## gpb-1, Guanine nucleotide-binding protein subunit beta-1, Caenorhabditis elegans

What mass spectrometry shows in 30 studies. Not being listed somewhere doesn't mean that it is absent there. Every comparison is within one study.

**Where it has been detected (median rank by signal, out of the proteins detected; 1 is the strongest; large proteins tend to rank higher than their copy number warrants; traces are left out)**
whole body	rank 550 of 5100 (8 studies, middle half 480 to 700)
L4 larva	rank 490 of 3800 (2 studies, 420 to 560)
young adult	rank 640 of 4900 (3 studies, 420 to 1200)
dauer larva	rank 520 of 3100 (1 study)
larva	rank 600 of 3300 (1 study)
whole worm	rank 400 of 1400 (1 study)
whole organism	rank 780 of 4100 (6 studies, 540 to 1000)
whole animal	rank 870 of 5000 (3 studies, 860 to 890)
adult worm	rank 630 of 2100 (1 study)
gravid adult	rank 1100 of 3400 (1 study)
intestine	rank 1200 of 2100 (1 study)
embryo	rank 1200 of 1900 (1 study)
gonad	rank 1700 of 2500 (1 study)

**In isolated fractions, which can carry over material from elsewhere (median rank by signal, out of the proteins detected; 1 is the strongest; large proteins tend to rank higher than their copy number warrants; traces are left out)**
L4 larva, mitochondria	rank 360 of 5900 (1 study)
whole-animal lysate, insoluble fraction	rank 260 of 2700 (1 study)
whole-animal lysate, soluble fraction	rank 380 of 4000 (1 study)
larva, soluble fraction	rank 220 of 790 (1 study)
whole animal, polysomes	rank 440 of 2900 (1 study)
whole animal, insoluble fraction	rank 510 of 3900 (1 study)

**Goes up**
200 µg/mL silica nanoparticles vs water mock control [whole 4-day-old adult Caenorhabditis elegans EG1285 unc-47p::GFP GABAergic reporter worms]: 1.6-fold (n=6)

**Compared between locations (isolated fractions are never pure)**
gonad vs intestine, single-worm tissue [Caenorhabditis elegans]: 3-fold lower (n=6)
gonad vs intestine, tissue pooled from five worms [Caenorhabditis elegans]: 4.2-fold lower (n=4)